Homo sapiens CYR61 Protein CYR61

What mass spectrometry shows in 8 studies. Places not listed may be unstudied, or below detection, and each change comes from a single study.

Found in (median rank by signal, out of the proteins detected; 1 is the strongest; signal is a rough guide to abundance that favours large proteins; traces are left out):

SCC61 cells: rank 670 of 3300 (1 study)
JSQ-3 cells: rank 1400 of 3300 (1 study)
SQ20B cells: rank 1600 of 3200 (1 study)
brain microvascular endothelial cells: rank 2100 of 4400 (2 studies, 2100 to 2200)

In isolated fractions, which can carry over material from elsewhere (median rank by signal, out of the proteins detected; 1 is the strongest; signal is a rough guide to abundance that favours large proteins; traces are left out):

mesenchymal stem cells, culture medium: rank 240 of 950 (1 study)
brain microvascular endothelial cells, extracellular vesicles: rank 490 of 2900 (1 study)
Man-13 embryonic stem cells, culture medium: rank 550 of 2300 (1 study)

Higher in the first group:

extracellular vesicles from conditioned medium of human bone marrow mesenchymal stromal cells vs extracellular vesicles prepared from unconditioned platelet lysate-supplemented culture medium | active MSC-EV preparations vs platelet lysate EV control | 17x (n=3)

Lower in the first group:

pancreatic cells differentiated in vitro from human embryonic stem cell line HUES8 | day 59 duct-like organoids vs day 13 pancreatic progenitors | 1.3x (n=3)

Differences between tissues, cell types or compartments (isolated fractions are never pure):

Homo sapiens A549 cells | late vs early endosomes, infected without amphotericin B | 3x lower (n=3)